== THSD7B (Thrombospondin type-1 domain-containing protein 7B) in Homo sapiens ==

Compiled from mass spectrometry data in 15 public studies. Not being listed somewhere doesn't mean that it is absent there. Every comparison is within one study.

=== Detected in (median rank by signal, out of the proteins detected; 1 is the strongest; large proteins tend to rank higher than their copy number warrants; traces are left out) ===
saliva: rank 570 of 1000 (1 study)
COR-L24 cells: rank 4100 of 8500 (1 study)
iPSC-derived neurons: rank 3900 of 6600 (3 studies, 2400 to 5400)
induced neurons: rank 4000 of 6700 (2 studies, 2900 to 5200)
KYSE-270 cells: rank 4900 of 8300 (1 study)
Merkel cell carcinoma xenograft tumor (Homo sapiens with Mus musculus): rank 7400 of 11000 (1 study)

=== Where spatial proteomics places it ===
plasma membrane: iNeurons

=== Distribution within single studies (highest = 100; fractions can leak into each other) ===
COR-L24 cells 100, KYSE-270 cells 55, TT cells 14

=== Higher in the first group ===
Ngn2-induced neurons (18 days) vs hiPSCs, in human hiPSC-derived Ngn2-induced neurons vs human hiPSCs: 2.6-fold (n=2)
day 1 vs day 0 of neuronal differentiation, in H9 human embryonic stem cells differentiating into induced neurons by NGN2 induction: 1.4-fold (n=2)
day 2 vs day 0 of neuronal differentiation, in H9 human embryonic stem cells differentiating into induced neurons by NGN2 induction: 1.6-fold (n=2)
day 4 vs day 0 of neuronal differentiation, in H9 human embryonic stem cells differentiating into induced neurons by NGN2 induction: 1.4-fold (n=2)
day 6 vs day 0 of neuronal differentiation, in H9 human embryonic stem cells differentiating into induced neurons by NGN2 induction: 2.7-fold (n=2); this study has 4 more such comparisons
9 days of differentiation vs undifferentiated iPSCs, in human iPSC-derived NGN2-induced glial-free excitatory neurons (igNeurons) differentiated from iPSCs: quantified only in Day 9 (n=3)
day 40 neurons vs undifferentiated iPSCs, in human iPSC-derived NGN2-induced glial-free excitatory neurons (igNeurons) differentiated from iPSCs: quantified only in Day 40 (n=3)
day 7 of neuronal induction vs undifferentiated iPSCs, in human iPSC-derived cells carrying doxycycline-inducible NGN2, cultured feeder-free: quantified only in Day 7 neurons (n=3)
day 14 of neuronal induction vs undifferentiated iPSCs, in human iPSC-derived cells carrying doxycycline-inducible NGN2, cultured feeder-free: quantified only in Day 14 neurons (n=3)
day 7 of neuronal differentiation vs undifferentiated iPSCs, in human KOLF2.1J iPSCs differentiated into neurons in culture: quantified only in day 7 (n=5)
day 10 of neuronal differentiation vs undifferentiated iPSCs, in human KOLF2.1J iPSCs differentiated into neurons in culture: quantified only in day 10 (n=5)
day 14 of neuronal differentiation vs undifferentiated iPSCs, in human KOLF2.1J iPSCs differentiated into neurons in culture: quantified only in day 14 (n=5)
day 21 of neuronal differentiation vs undifferentiated iPSCs, in human KOLF2.1J iPSCs differentiated into neurons in culture: quantified only in day 21 (n=5)
day 28 of neuronal differentiation vs undifferentiated iPSCs, in human KOLF2.1J iPSCs differentiated into neurons in culture: quantified only in day 28 (n=5)
day 5 vs day 0 of doxycycline-induced NGN3 differentiation, in human NGN3-inducible iPSC-derived neurons (NGN3m line) differentiated in culture: quantified only in Day 5 (n=3)
day 5 vs day 3 of doxycycline-induced NGN3 differentiation, in human NGN3-inducible iPSC-derived neurons (NGN3m line) differentiated in culture: quantified only in Day 5 (n=3)
day 15 of differentiation vs day 0, wild type, in human LUHMES cells differentiated towards neurons in culture: quantified only in WT day 15 (n=3)

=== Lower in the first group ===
vemurafenib (24 h) vs untreated, in human A375 melanoma cells: 2.1-fold (n=3)